# Candida albicans orf19.9276 (SCP2 domain-containing protein)

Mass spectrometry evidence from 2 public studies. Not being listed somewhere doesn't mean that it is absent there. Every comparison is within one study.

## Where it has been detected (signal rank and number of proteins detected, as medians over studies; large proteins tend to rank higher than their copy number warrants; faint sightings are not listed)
cultured cells: #700 of 3300 (1 study)
bone marrow-derived macrophages (Mus musculus with Candida albicans): #3000 of 9300 (1 study)

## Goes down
Candida albicans SC5314 cells | Spider medium vs YNB minimal medium | 3.3-fold (n=4)